== AGTR1 (Type-1 angiotensin II receptor), Homo sapiens ==

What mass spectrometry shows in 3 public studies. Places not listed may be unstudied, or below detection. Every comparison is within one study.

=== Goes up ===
* DMAG-17 (3 days) vs untreated [proliferative early-passage human IMR90 lung fibroblasts]: 2.5× (n=3)

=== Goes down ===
* serum starvation (0.01% FBS, 1 day) vs complete medium [proliferative early-passage human IMR90 lung fibroblasts]: quantified only in untreated (n=3)
* hydrogen peroxide (2 h, lysed 24 h later) vs untreated [proliferative early-passage human IMR90 lung fibroblasts]: 1.6× (n=3)
* erdafitinib-resistant vs parental [human JMSU1 bladder cancer cells]: quantified only in parental (n=3)

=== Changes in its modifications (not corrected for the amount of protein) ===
* Y339 phosphorylation (P30556): 10% serum (10 min) vs untreated [human cardiac myocytes (HCM) in culture]: 6.8× higher (n=4)